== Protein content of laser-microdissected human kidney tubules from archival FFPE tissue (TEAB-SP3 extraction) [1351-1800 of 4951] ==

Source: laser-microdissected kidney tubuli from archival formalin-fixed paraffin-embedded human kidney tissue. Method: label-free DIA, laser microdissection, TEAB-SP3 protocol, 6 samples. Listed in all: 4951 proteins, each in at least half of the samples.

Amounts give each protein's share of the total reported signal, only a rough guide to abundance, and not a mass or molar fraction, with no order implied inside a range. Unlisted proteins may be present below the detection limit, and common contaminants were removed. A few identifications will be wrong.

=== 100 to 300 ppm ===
* ACOT9 (Acyl-coenzyme A thioesterase 9, mitochondrial) [Q9Y305]
* ACY3 (N-acyl-aromatic-L-amino acid amidohydrolase (carboxylate-forming)) [Q96HD9]
* ATP5ME (ATP synthase F(0) complex subunit e, mitochondrial) [P56385]
* BPNT1 (3'(2'),5'-bisphosphate nucleotidase 1) [O95861]
* CCDC50 (Coiled-coil domain-containing protein 50) [Q8IVM0]
* CCT5 (T-complex protein 1 subunit epsilon) [P48643]
* CHMP2A (Charged multivesicular body protein 2a) [O43633]
* COASY (Bifunctional coenzyme A synthase) [Q13057]
* DRG1 (Developmentally-regulated GTP-binding protein 1) [Q9Y295]
* FKBP3 (Peptidyl-prolyl cis-trans isomerase FKBP3) [Q00688]
* FMO4 (Dimethylaniline monooxygenase [N-oxide-forming] 4) [P31512]
* GAK (Cyclin-G-associated kinase) [O14976]
* GLOD4 (Glyoxalase domain-containing protein 4) [Q9HC38]
* GLYATL1 (Glycine N-acyltransferase-like protein 1) [Q969I3]
* GNA13 (Guanine nucleotide-binding protein subunit alpha-13) [Q14344]
* GNAQ (Guanine nucleotide-binding protein G(q) subunit alpha) [P50148]
* GSTM2 (Glutathione S-transferase Mu 2) [P28161]
* H2AC4/H2AC25 (Histone H2A type 1-B/E) [P04908]
* MOV10 (Helicase MOV-10) [Q9HCE1]
* MRPL15 (Large ribosomal subunit protein uL15m) [Q9P015]
* MRPL43 (Large ribosomal subunit protein mL43) [Q8N983]
* MT-ATP8 (ATP synthase F(0) complex subunit 8) [P03928]
* NAMPT (Nicotinamide phosphoribosyltransferase) [P43490]
* PSMC6 (26S proteasome regulatory subunit 10B) [P62333]
* RBM47 (RNA-binding protein 47) [A0AV96]
* RPL17 (Large ribosomal subunit protein uL22) [P18621]
* RPL32 (Large ribosomal subunit protein eL32) [P62910]
* SUOX (Sulfite oxidase, mitochondrial) [P51687]
* TNS3 (Tensin-3) [Q68CZ2]
* TRAPPC3 (Trafficking protein particle complex subunit 3) [O43617]
* UMOD (Uromodulin) [P07911]
* UNC45A (Protein unc-45 homolog A) [Q9H3U1]
* VPS11 (Vacuolar protein sorting-associated protein 11 homolog) [Q9H270]
* WASH3P/WASH2P (Putative WAS protein family homolog 3) [C4AMC7]
* ZYX (Zyxin) [Q15942]

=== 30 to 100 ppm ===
* A1BG (Alpha-1B-glycoprotein) [P04217]
* A2ML1 (Alpha-2-macroglobulin-like protein 1) [A8K2U0]
* ABCC6 (ATP-binding cassette sub-family C member 6) [O95255]
* ABCF1 (ATP-binding cassette sub-family F member 1) [Q8NE71]
* ABHD10 (Palmitoyl-protein thioesterase ABHD10, mitochondrial) [Q9NUJ1]
* ABLIM1 (Actin-binding LIM protein 1) [O14639]
* ACOT13 (Acyl-coenzyme A thioesterase 13) [Q9NPJ3]
* ACSF3 (Malonate--CoA ligase ACSF3, mitochondrial) [Q4G176]
* ACSL4 (Long-chain-fatty-acid--CoA ligase 4) [O60488]
* ADAR (Double-stranded RNA-specific adenosine deaminase) [P55265]
* ADGRG1 (Adhesion G-protein coupled receptor G1) [Q9Y653]
* ADRM1 (Proteasomal ubiquitin receptor ADRM1) [Q16186]
* ADSL (Adenylosuccinate lyase) [P30566]
* AFMID (Kynurenine formamidase) [Q63HM1]
* AGL (Glycogen debranching enzyme) [P35573]
* AGO1 (Protein argonaute-1) [Q9UL18]
* AHCYL1 (S-adenosylhomocysteine hydrolase-like protein 1) [O43865]
* AIMP1 (Aminoacyl tRNA synthase complex-interacting multifunctional protein 1) [Q12904]
* ALDH18A1 (Delta-1-pyrroline-5-carboxylate synthase) [P54886]
* ALKBH7 (Alpha-ketoglutarate-dependent dioxygenase alkB homolog 7, mitochondrial) [Q9BT30]
* ALPL (Alkaline phosphatase, tissue-nonspecific isozyme) [P05186]
* ALYREF (THO complex subunit 4) [Q86V81]
* ANK2 (Ankyrin-2) [Q01484]
* APOC3 (Apolipoprotein C-III) [P02656]
* APOL2 (Apolipoprotein L2) [Q9BQE5]
* ARHGAP18 (Rho GTPase-activating protein 18) [Q8N392]
* ARPC1A (Actin-related protein 2/3 complex subunit 1A) [Q92747]
* ARPC5L (Actin-related protein 2/3 complex subunit 5-like protein) [Q9BPX5]
* ARSL (Arylsulfatase L) [P51690]
* ASPA (Aspartoacylase) [P45381]
* ASPN (Asporin) [Q9BXN1]
* ASRGL1 (Isoaspartyl peptidase/L-asparaginase) [Q7L266]
* ATAD3A (ATPase family AAA domain-containing protein 3A) [Q9NVI7]
* ATP2B1 (Plasma membrane calcium-transporting ATPase 1) [P20020]
* ATP5MF (ATP synthase F(0) complex subunit f, mitochondrial) [P56134]
* ATP5PF (ATP synthase peripheral stalk subunit F6, mitochondrial) [P18859]
* ATPAF1 (ATP synthase mitochondrial F1 complex assembly factor 1) [Q5TC12]
* AUP1 (Lipid droplet-regulating VLDL assembly factor AUP1) [Q9Y679]
* AZGP1 (Zinc-alpha-2-glycoprotein) [P25311]
* BAG3 (BAG family molecular chaperone regulator 3) [O95817]
* BLMH (Bleomycin hydrolase) [Q13867]
* BUB3 (Mitotic checkpoint protein BUB3) [O43684]
* C6 (Complement component C6) [P13671]
* CA12 (Carbonic anhydrase 12) [O43570]
* CA4 (Carbonic anhydrase 4) [P22748]
* CAMK2D (Calcium/calmodulin-dependent protein kinase type II subunit delta) [Q13557]
* CAMSAP3 (Calmodulin-regulated spectrin-associated protein 3) [Q9P1Y5]
* CAND1 (Cullin-associated NEDD8-dissociated protein 1) [Q86VP6]
* CAPRIN1 (Caprin-1) [Q14444]
* CARS2 (Probable cysteine--tRNA ligase, mitochondrial) [Q9HA77]
* CC2D1A (Coiled-coil and C2 domain-containing protein 1A) [Q6P1N0]
* CCS (Copper chaperone for superoxide dismutase) [O14618]
* CD44 (CD44 antigen) [P16070]
* CDC5L (Cell division cycle 5-like protein) [Q99459]
* CDH13 (Cadherin-13) [P55290]
* CDH2 (Cadherin-2) [P19022]
* CDK5RAP3 (CDK5 regulatory subunit-associated protein 3) [Q96JB5]
* CFB (Complement factor B) [P00751]
* CHD4 (Chromodomain-helicase-DNA-binding protein 4) [Q14839]
* CHMP2B (Charged multivesicular body protein 2b) [Q9UQN3]
* CHP1 (Calcineurin B homologous protein 1) [Q99653]
* CLASP2 (CLIP-associating protein 2) [O75122]
* CLINT1 (Clathrin interactor 1) [Q14677]
* CLPB (Mitochondrial disaggregase) [Q9H078]
* CNN2 (Calponin-2) [Q99439]
* COL21A1 (Collagen alpha-1(XXI) chain) [Q96P44]
* COPB1 (Coatomer subunit beta) [P53618]
* CORO1B (Coronin-1B) [Q9BR76]
* COX20 (Cytochrome c oxidase assembly protein COX20, mitochondrial) [Q5RI15]
* COX7A2 (Cytochrome c oxidase subunit 7A2, mitochondrial) [P14406]
* CP (Ceruloplasmin) [P00450]
* CPNE1 (Copine-1) [Q99829]
* CPNE3 (Copine-3) [O75131]
* CPS1 (Carbamoyl-phosphate synthase [ammonia], mitochondrial) [P31327]
* CPVL (Probable serine carboxypeptidase CPVL) [Q9H3G5]
* CRK (Adapter molecule crk) [P46108]
* CROCC (Rootletin) [Q5TZA2]
* CSE1L (Exportin-2) [P55060]
* CSK (Tyrosine-protein kinase CSK) [P41240]
* CSRP2 (Cysteine and glycine-rich protein 2) [Q16527]
* CSTB (Cystatin-B) [P04080]
* CTSH (Pro-cathepsin H) [P09668]
* CUTA (Protein CutA) [O60888]
* CYBRD1 (Plasma membrane ascorbate-dependent reductase CYBRD1) [Q53TN4]
* CYP24A1 (1,25-dihydroxyvitamin D(3) 24-hydroxylase, mitochondrial) [Q07973]
* DBI (Acyl-CoA-binding protein) [P07108]
* DCTN1 (Dynactin subunit 1) [Q14203]
* DDX19A (ATP-dependent RNA helicase DDX19A) [Q9NUU7]
* DDX27 (Probable ATP-dependent RNA helicase DDX27) [Q96GQ7]
* DEK (Protein DEK) [P35659]
* DERA (Deoxyribose-phosphate aldolase) [Q9Y315]
* DERPC (Decreased expression in renal and prostate cancer protein) [P0CG12]
* DIABLO (Diablo IAP-binding mitochondrial protein) [Q9NR28]
* DIAPH1 (Protein diaphanous homolog 1) [O60610]
* DKKL1 (Dickkopf-like protein 1) [Q9UK85]
* DMXL1 (DmX-like protein 1) [Q9Y485]
* DNAJA3 (DnaJ homolog subfamily A member 3, mitochondrial) [Q96EY1]
* DNAJC8 (DnaJ homolog subfamily C member 8) [O75937]
* DNASE2 (Deoxyribonuclease-2-alpha) [O00115]
* DUT (Deoxyuridine 5'-triphosphate nucleotidohydrolase, mitochondrial) [P33316]
* DYSF (Dysferlin) [O75923]
* ECHDC3 (Enoyl-CoA hydratase domain-containing protein 3, mitochondrial) [Q96DC8]
* EFHD1 (EF-hand domain-containing protein D1) [Q9BUP0]
* EFR3A (Protein EFR3 homolog A) [Q14156]
* EHD3 (EH domain-containing protein 3) [Q9NZN3]
* EIF2B5 (Translation initiation factor eIF2B subunit epsilon) [Q13144]
* EIF3F (Eukaryotic translation initiation factor 3 subunit F) [O00303]
* EIF3I (Eukaryotic translation initiation factor 3 subunit I) [Q13347]
* EIF3L (Eukaryotic translation initiation factor 3 subunit L) [Q9Y262]
* EIF4G2 (Eukaryotic translation initiation factor 4 gamma 2) [P78344]
* EIF6 (Eukaryotic translation initiation factor 6) [P56537]
* EMC2 (ER membrane protein complex subunit 2) [Q15006]
* ENDOD1 (Endonuclease domain-containing 1 protein) [O94919]
* ERBIN (Erbin) [Q96RT1]
* ERH (Enhancer of rudimentary homolog) [P84090]
* ERMP1 (Endoplasmic reticulum metallopeptidase 1) [Q7Z2K6]
* ESYT2 (Extended synaptotagmin-2) [A0FGR8]
* EVPL (Envoplakin) [Q92817]
* EWSR1 (RNA-binding protein EWS) [Q01844]
* EXOC3 (Exocyst complex component 3) [O60645]
* EXOC3L2 (Exocyst complex component 3-like protein 2) [Q2M3D2]
* F11R (Junctional adhesion molecule A) [Q9Y624]
* FAH (Fumarylacetoacetase) [P16930]
* FAM162A (Protein FAM162A) [Q96A26]
* FARSA (Phenylalanine--tRNA ligase alpha subunit) [Q9Y285]
* FBLN1 (Fibulin-1) [P23142]
* FBP2 (Fructose-1,6-bisphosphatase isozyme 2) [O00757]
* FDXR (NADPH:adrenodoxin oxidoreductase, mitochondrial) [P22570]
* FECH (Ferrochelatase, mitochondrial) [P22830]
* FGD5 (FYVE, RhoGEF and PH domain-containing protein 5) [Q6ZNL6]
* FHL2 (Four and a half LIM domains protein 2) [Q14192]
* FKBP1A (Peptidyl-prolyl cis-trans isomerase FKBP1A) [P62942]
* FKBP9 (Peptidyl-prolyl cis-trans isomerase FKBP9) [O95302]
* FLII (Protein flightless-1 homolog) [Q13045]
* FLNC (Filamin-C) [Q14315]
* FMC1 (Protein FMC1 homolog) [Q96HJ9]
* FUBP3 (Far upstream element-binding protein 3) [Q96I24]
* FXYD2 (Sodium/potassium-transporting ATPase subunit gamma) [P54710]
* G3BP2 (Ras GTPase-activating protein-binding protein 2) [Q9UN86]
* GAA (Lysosomal alpha-glucosidase) [P10253]
* GDI1 (Rab GDP dissociation inhibitor alpha) [P31150]
* GFPT1 (Glutamine--fructose-6-phosphate aminotransferase [isomerizing] 1) [Q06210]
* GLO1 (Lactoylglutathione lyase) [Q04760]
* GNAS (Guanine nucleotide-binding protein G(s) subunit alpha isoforms short) [P63092]
* GNPDA1 (Glucosamine-6-phosphate deaminase 1) [P46926]
* GOLGB1 (Golgin subfamily B member 1) [Q14789]
* GPAT3 (Glycerol-3-phosphate acyltransferase 3) [Q53EU6]
* GPD1L (Glycerol-3-phosphate dehydrogenase 1-like protein) [Q8N335]
* GPS1 (COP9 signalosome complex subunit 1) [Q13098]
* GPT2 (Alanine aminotransferase 2) [Q8TD30]
* GRIPAP1 (GRIP1-associated protein 1) [Q4V328]
* GRSF1 (G-rich sequence factor 1) [Q12849]
* GTPBP6 (Putative GTP-binding protein 6) [O43824]
* GUSB (Beta-glucuronidase) [P08236]
* H1-0 (Histone H1.0) [P07305]
* H2BC12L (Histone H2B type F-S) [P57053]
* HAGH (Hydroxyacylglutathione hydrolase, mitochondrial) [Q16775]
* HGD (Homogentisate 1,2-dioxygenase) [Q93099]
* HIP1 (Huntingtin-interacting protein 1) [O00291]
* HLA-A (HLA class I histocompatibility antigen, A alpha chain) [P04439]
* HLA-DRB1 (HLA class II histocompatibility antigen, DRB1 beta chain) [P01911]
* HMGN1 (Non-histone chromosomal protein HMG-14) [P05114]
* HMGN4 (High mobility group nucleosome-binding domain-containing protein 4) [O00479]
* IDH3B (Isocitrate dehydrogenase [NAD] subunit beta, mitochondrial) [O43837]
* IGF2R (Cation-independent mannose-6-phosphate receptor) [P11717]
* IGFBP5 (Insulin-like growth factor-binding protein 5) [P24593]
* IMPA1 (Inositol monophosphatase 1) [P29218]
* INF2 (Inverted formin-2) [Q27J81]
* IPO7 (Importin-7) [O95373]
* IRF2BPL (Probable E3 ubiquitin-protein ligase IRF2BPL) [Q9H1B7]
* IRGQ (Immunity-related GTPase family Q protein) [Q8WZA9]
* ISCA2 (Iron-sulfur cluster assembly 2 homolog, mitochondrial) [Q86U28]
* ISOC1 (Isochorismatase domain-containing protein 1) [Q96CN7]
* IST1 (IST1 homolog) [P53990]
* ITIH1 (Inter-alpha-trypsin inhibitor heavy chain H1) [P19827]
* ITIH2 (Inter-alpha-trypsin inhibitor heavy chain H2) [P19823]
* ITPRID2 (Protein ITPRID2) [P28290]
* ITSN2 (Intersectin-2) [Q9NZM3]
* JPT2 (Jupiter microtubule associated homolog 2) [Q9H910]
* KANK2 (KN motif and ankyrin repeat domain-containing protein 2) [Q63ZY3]
* KAT7 (Histone acetyltransferase KAT7) [O95251]
* KNOP1 (Lysine-rich nucleolar protein 1) [Q1ED39]
* KPNA1 (Importin subunit alpha-5) [P52294]
* LAMTOR1 (Ragulator complex protein LAMTOR1) [Q6IAA8]
* LEMD2 (LEM domain-containing protein 2) [Q8NC56]
* LGALS1 (Galectin-1) [P09382]
* LGALS7 (Galectin-7) [P47929]
* LIMCH1 (LIM and calponin homology domains-containing protein 1) [Q9UPQ0]
* LMCD1 (LIM and cysteine-rich domains protein 1) [Q9NZU5]
* LRATD2 (Protein LRATD2) [Q96KN1]
* LRPAP1 (Alpha-2-macroglobulin receptor-associated protein) [P30533]
* LRRC40 (Leucine-rich repeat-containing protein 40) [Q9H9A6]
* LSR (Lipolysis-stimulated lipoprotein receptor) [Q86X29]
* LYPLAL1 (Lysophospholipase-like protein 1) [Q5VWZ2]
* MAIP1 (m-AAA protease-interacting protein 1, mitochondrial) [Q8WWC4]
* MAN2C1 (Alpha-mannosidase 2C1) [Q9NTJ4]
* MAP2K2 (Dual specificity mitogen-activated protein kinase kinase 2) [P36507]
* MAPK3 (Mitogen-activated protein kinase 3) [P27361]
* MBNL1 (Muscleblind-like protein 1) [Q9NR56]
* MCAT (Malonyl-CoA-acyl carrier protein transacylase, mitochondrial) [Q8IVS2]
* ME2 (NAD-dependent malic enzyme, mitochondrial) [P23368]
* MFAP2 (Microfibrillar-associated protein 2) [P55001]
* MIA2 (Melanoma inhibitory activity protein 2) [Q96PC5]
* MINK1 (Misshapen-like kinase 1) [Q8N4C8]
* MIOX (Inositol oxygenase) [Q9UGB7]
* MMAB (Corrinoid adenosyltransferase MMAB) [Q96EY8]
* MPP1 (55 kDa erythrocyte membrane protein) [Q00013]
* MRPL11 (Large ribosomal subunit protein uL11m) [Q9Y3B7]
* MRPL12 (Large ribosomal subunit protein bL12m) [P52815]
* MRPL2 (Large ribosomal subunit protein uL2m) [Q5T653]
* MRPL41 (Large ribosomal subunit protein mL41) [Q8IXM3]
* MRPL45 (Large ribosomal subunit protein mL45) [Q9BRJ2]
* MRPL58 (Large ribosomal subunit protein mL62) [Q14197]
* MRPS22 (Small ribosomal subunit protein mS22) [P82650]
* MRPS6 (Small ribosomal subunit protein bS6m) [P82932]
* MTOR (Serine/threonine-protein kinase mTOR) [P42345]
* MTR (Methionine synthase) [Q99707]
* MTTP (Microsomal triglyceride transfer protein large subunit) [P55157]
* MTX1 (Metaxin-1) [Q13505]
* MYEF2 (Myelin expression factor 2) [Q9P2K5]
* MYH11 (Myosin-11) [P35749]
* MYL6 (Myosin light polypeptide 6) [P60660]
* MYO18A (Unconventional myosin-XVIIIa) [Q92614]
* MYO5B (Unconventional myosin-Vb) [Q9ULV0]
* MYO5C (Unconventional myosin-Vc) [Q9NQX4]
* MYO7B (Unconventional myosin-VIIb) [Q6PIF6]
* NASP (Nuclear autoantigenic sperm protein) [P49321]
* NCEH1 (Neutral cholesterol ester hydrolase 1) [Q6PIU2]
* NCOA5 (Nuclear receptor coactivator 5) [Q9HCD5]
* NDUFA5 (NADH dehydrogenase [ubiquinone] 1 alpha subcomplex subunit 5) [Q16718]
* NDUFA6 (NADH dehydrogenase [ubiquinone] 1 alpha subcomplex subunit 6) [P56556]
* NDUFB1 (NADH dehydrogenase [ubiquinone] 1 beta subcomplex subunit 1) [O75438]
* NDUFB2 (NADH dehydrogenase [ubiquinone] 1 beta subcomplex subunit 2, mitochondrial) [O95178]
* NDUFB3 (NADH dehydrogenase [ubiquinone] 1 beta subcomplex subunit 3) [O43676]
* NEFM (Neurofilament medium polypeptide) [P07197]
* NIPSNAP2 (Protein NipSnap homolog 2) [O75323]
* NLN (Neurolysin, mitochondrial) [Q9BYT8]
* NME3 (Nucleoside diphosphate kinase 3) [Q13232]
* NPEPL1 (Probable aminopeptidase NPEPL1) [Q8NDH3]
* NPLOC4 (Nuclear protein localization protein 4 homolog) [Q8TAT6]
* NUCKS1 (Nuclear ubiquitous casein and cyclin-dependent kinase substrate 1) [Q9H1E3]
* NUDCD2 (NudC domain-containing protein 2) [Q8WVJ2]
* NUDT19 (Acyl-coenzyme A diphosphatase NUDT19) [A8MXV4]
* NUMB (Protein numb homolog) [P49757]
* NUP210 (Nuclear pore membrane glycoprotein 210) [Q8TEM1]
* NUP214 (Nuclear pore complex protein Nup214) [P35658]
* NUP35 (Nucleoporin NUP35) [Q8NFH5]
* NUTF2 (Nuclear transport factor 2) [P61970]
* OSBP (Oxysterol-binding protein 1) [P22059]
* P4HA1 (Prolyl 4-hydroxylase subunit alpha-1) [P13674]
* PABPC4 (Polyadenylate-binding protein 4) [Q13310]
* PACSIN2 (Protein kinase C and casein kinase substrate in neurons protein 2) [Q9UNF0]
* PAPLN (Papilin) [O95428]
* PAPSS2 (Bifunctional 3'-phosphoadenosine 5'-phosphosulfate synthase 2) [O95340]
* PARP4 (Protein mono-ADP-ribosyltransferase PARP4) [Q9UKK3]
* PATJ (InaD-like protein) [Q8NI35]
* PCBD1 (Pterin-4-alpha-carbinolamine dehydratase) [P61457]
* PDAP1 (28 kDa heat- and acid-stable phosphoprotein) [Q13442]
* PDLIM7 (PDZ and LIM domain protein 7) [Q9NR12]
* PDXK (Pyridoxal kinase) [O00764]
* PECAM1 (Platelet endothelial cell adhesion molecule) [P16284]
* PGM2 (Phosphopentomutase) [Q96G03]
* PHLDB1 (Pleckstrin homology-like domain family B member 1) [Q86UU1]
* PIGR (Polymeric immunoglobulin receptor) [P01833]
* PIPOX (Peroxisomal sarcosine oxidase) [Q9P0Z9]
* PKP2 (Plakophilin-2) [Q99959]
* PLCG2 (1-phosphatidylinositol 4,5-bisphosphate phosphodiesterase gamma-2) [P16885]
* PLS1 (Plastin-1) [Q14651]
* PMVK (Phosphomevalonate kinase) [Q15126]
* POLDIP2 (Polymerase delta-interacting protein 2) [Q9Y2S7]
* POLR2B (DNA-directed RNA polymerase II subunit RPB2) [P30876]
* PPP1CB (Serine/threonine-protein phosphatase PP1-beta catalytic subunit) [P62140]
* PPP2R2A (Serine/threonine-protein phosphatase 2A 55 kDa regulatory subunit B alpha isoform) [P63151]
* PRPF6 (Pre-mRNA-processing factor 6) [O94906]
* PRPF8 (Pre-mRNA-processing-splicing factor 8) [Q6P2Q9]
* PRRC2C (Protein PRRC2C) [Q9Y520]
* PSMB4 (Proteasome subunit beta type-4) [P28070]
* PSMB8 (Proteasome subunit beta type-8) [P28062]
* PSMD11 (26S proteasome non-ATPase regulatory subunit 11) [O00231]
* PSMD3 (26S proteasome non-ATPase regulatory subunit 3) [O43242]
* PSMD5 (26S proteasome non-ATPase regulatory subunit 5) [Q16401]
* PSMD6 (26S proteasome non-ATPase regulatory subunit 6) [Q15008]
* PSMD7 (26S proteasome non-ATPase regulatory subunit 7) [P51665]
* PSME2 (Proteasome activator complex subunit 2) [Q9UL46]
* PSPC1 (Paraspeckle component 1) [Q8WXF1]
* PSPH (Phosphoserine phosphatase) [P78330]
* PTK2 (Focal adhesion kinase 1) [Q05397]
* PTPN11 (Tyrosine-protein phosphatase non-receptor type 11) [Q06124]
* PTPRD (Receptor-type tyrosine-protein phosphatase delta) [P23468]
* PURB (Transcriptional regulator protein Pur-beta) [Q96QR8]
* RAB10 (Ras-related protein Rab-10) [P61026]
* RAB11FIP5 (Rab11 family-interacting protein 5) [Q9BXF6]
* RAB12 (Ras-related protein Rab-12) [Q6IQ22]
* RAB13 (Ras-related protein Rab-13) [P51153]
* RAB1B (Ras-related protein Rab-1B) [Q9H0U4]
* RAB21 (Ras-related protein Rab-21) [Q9UL25]
* RABL6 (Rab-like protein 6) [Q3YEC7]
* RAD50 (DNA repair protein RAD50) [Q92878]
* RALA (Ras-related protein Ral-A) [P11233]
* RANBP1 (Ran-specific GTPase-activating protein) [P43487]
* RANBP2 (E3 SUMO-protein ligase RanBP2) [P49792]
* RBM12 (RNA-binding protein 12) [Q9NTZ6]
* RBM39 (RNA-binding protein 39) [Q14498]
* RDH11 (Retinol dehydrogenase 11) [Q8TC12]
* RGN (Regucalcin) [Q15493]
* RHOA (Transforming protein RhoA) [P61586]
* RHOT1 (Mitochondrial Rho GTPase 1) [Q8IXI2]
* RHOT2 (Mitochondrial Rho GTPase 2) [Q8IXI1]
* RMDN3 (Regulator of microtubule dynamics protein 3) [Q96TC7]
* RO60 (RNA-binding protein RO60) [P10155]
* RPL19 (Large ribosomal subunit protein eL19) [P84098]
* RPL24 (Large ribosomal subunit protein eL24) [P83731]
* RPL36 (Large ribosomal subunit protein eL36) [Q9Y3U8]
* RPL36AL (Ribosomal protein eL42-like) [Q969Q0]
* RPL5 (Large ribosomal subunit protein uL18) [P46777]
* RPLP2 (Large ribosomal subunit protein P2) [P05387]
* RPRD1B (Regulation of nuclear pre-mRNA domain-containing protein 1B) [Q9NQG5]
* RPS15 (Small ribosomal subunit protein uS19) [P62841]
* RPS5 (Small ribosomal subunit protein uS7) [P46782]
* SAFB (Scaffold attachment factor B1) [Q15424]
* SAFB2 (Scaffold attachment factor B2) [Q14151]
* SAMM50 (Sorting and assembly machinery component 50 homolog) [Q9Y512]
* SCARB2 (Lysosome membrane protein 2) [Q14108]
* SEC23A (Protein transport protein Sec23A) [Q15436]
* SEC23B (Protein transport protein Sec23B) [Q15437]
* SEPTIN2 (Septin-2) [Q15019]
* SEPTIN7 (Septin-7) [Q16181]
* SERBP1 (SERPINE1 mRNA-binding protein 1) [Q8NC51]
* SERPINA5 (Plasma serine protease inhibitor) [P05154]
* SERPINB6 (Serpin B6) [P35237]
* SERPINF1 (Pigment epithelium-derived factor) [P36955]
* SERPING1 (Plasma protease C1 inhibitor) [P05155]
* SF3A3 (Splicing factor 3A subunit 3) [Q12874]
* SF3B1 (Splicing factor 3B subunit 1) [O75533]
* SH3GLB1 (Endophilin-B1) [Q9Y371]
* SH3GLB2 (Endophilin-B2) [Q9NR46]
* SIN3A (Paired amphipathic helix protein Sin3a) [Q96ST3]
* SKIC2 (Superkiller complex protein 2) [Q15477]
* SLC12A1 (Solute carrier family 12 member 1) [Q13621]
* SLC12A3 (Solute carrier family 12 member 3) [P55017]
* SLC22A6 (Solute carrier family 22 member 6) [Q4U2R8]
* SLC27A4 (Long-chain fatty acid transport protein 4) [Q6P1M0]
* SLC5A2 (Sodium/glucose cotransporter 2) [P31639]
* SLC67A1 (Solute carrier family 67 member A1) [Q96BI1]
* SMC3 (Structural maintenance of chromosomes protein 3) [Q9UQE7]
* SMIM24 (Small integral membrane protein 24) [O75264]
* SNRPA1 (U2 small nuclear ribonucleoprotein A') [P09661]
* SNW1 (SNW domain-containing protein 1) [Q13573]
* SNX12 (Sorting nexin-12) [Q9UMY4]
* SOD3 (Extracellular superoxide dismutase [Cu-Zn]) [P08294]
* SPATA20 (Spermatogenesis-associated protein 20) [Q8TB22]
* SPRYD4 (SPRY domain-containing protein 4) [Q8WW59]
* SRC (Proto-oncogene tyrosine-protein kinase Src) [P12931]
* SRRT (Serrate RNA effector molecule homolog) [Q9BXP5]
* SRSF2 (Serine/arginine-rich splicing factor 2) [Q01130]
* STARD10 (START domain-containing protein 10) [Q9Y365]
* STAT5A (Signal transducer and activator of transcription 5A) [P42229]
* STRN4 (Striatin-4) [Q9NRL3]
* STX3 (Syntaxin-3) [Q13277]
* STXBP1 (Syntaxin-binding protein 1) [P61764]
* STXBP3 (Syntaxin-binding protein 3) [O00186]
* SUMF1 (Formylglycine-generating enzyme) [Q8NBK3]
* SUMO2 (Small ubiquitin-related modifier 2) [P61956]
* SYNPO (Synaptopodin) [Q8N3V7]
* TAP2 (Antigen peptide transporter 2) [Q03519]
* TARDBP (TAR DNA-binding protein 43) [Q13148]
* TARS1 (Threonine--tRNA ligase 1, cytoplasmic) [P26639]
* TBC1D5 (TBC1 domain family member 5) [Q92609]
* TBCD (Tubulin-specific chaperone D) [Q9BTW9]
* TCEA1 (Transcription elongation factor A protein 1) [P23193]
* TCERG1 (Transcription elongation regulator 1) [O14776]
* TEX264 (Testis-expressed protein 264) [Q9Y6I9]
* THEM6 (Protein THEM6) [Q8WUY1]
* THOC2 (THO complex subunit 2) [Q8NI27]
* THY1 (Thy-1 membrane glycoprotein) [P04216]
* TK2 (Thymidine kinase 2, mitochondrial) [O00142]
* TMED4 (Transmembrane emp24 domain-containing protein 4) [Q7Z7H5]
* TMED9 (Transmembrane emp24 domain-containing protein 9) [Q9BVK6]
* TMEM63A (Mechanosensitive cation channel TMEM63A) [O94886]
* TMSB10 (Thymosin beta-10) [P63313]
* TMSB4X (Thymosin beta-4) [P62328]
* TMT1B (Thiol S-methyltransferase TMT1B) [Q6UX53]
* TOM1 (Target of Myb1 membrane trafficking protein) [O60784]
* TRA2B (Transformer-2 protein homolog beta) [P62995]
* TRIM25 (E3 ubiquitin/ISG15 ligase TRIM25) [Q14258]
* TRIOBP (TRIO and F-actin-binding protein) [Q9H2D6]
* TRIP6 (Thyroid receptor-interacting protein 6) [Q15654]
* TUBG1/TUBG2 (Tubulin gamma-1 chain) [P23258]
* TYMP (Thymidine phosphorylase) [P19971]
* U2AF2 (Splicing factor U2AF 65 kDa subunit) [P26368]
* UBE2L3 (Ubiquitin-conjugating enzyme E2 L3) [P68036]
* UBXN4 (UBX domain-containing protein 4) [Q92575]
* UCHL1 (Ubiquitin carboxyl-terminal hydrolase isozyme L1) [P09936]
* UMPS (Uridine 5'-monophosphate synthase) [P11172]
* UQCRQ (Cytochrome b-c1 complex subunit 8) [O14949]
* VAC14 (Protein VAC14 homolog) [Q08AM6]
* VAMP2 (Vesicle-associated membrane protein 2) [P63027]
* VAMP8 (Vesicle-associated membrane protein 8) [Q9BV40]
* VASP (Vasodilator-stimulated phosphoprotein) [P50552]
* VPS16 (Vacuolar protein sorting-associated protein 16 homolog) [Q9H269]
* VPS4A (Vacuolar protein sorting-associated protein 4A) [Q9UN37]
* VTA1 (Vacuolar protein sorting-associated protein VTA1 homolog) [Q9NP79]
* WARS1 (Tryptophan--tRNA ligase, cytoplasmic) [P23381]
* WASHC2A (WASH complex subunit 2A) [Q641Q2]
* WASHC4 (WASH complex subunit 4) [Q2M389]
* WASHC5 (WASH complex subunit 5) [Q12768]
* WDR18 (WD repeat-containing protein 18) [Q9BV38]
* WDR91 (WD repeat-containing protein 91) [A4D1P6]
* WIPF1 (WAS/WASL-interacting protein family member 1) [O43516]
* WNK1 (Serine/threonine-protein kinase WNK1) [Q9H4A3]
* XPNPEP2 (Xaa-Pro aminopeptidase 2) [O43895]
* XPNPEP3 (Xaa-Pro aminopeptidase 3) [Q9NQH7]
* YLPM1 (YLP motif-containing protein 1) [P49750]
* ZC3H14 (Zinc finger CCCH domain-containing protein 14) [Q6PJT7]
* ZNF638 (Zinc finger protein 638) [Q14966]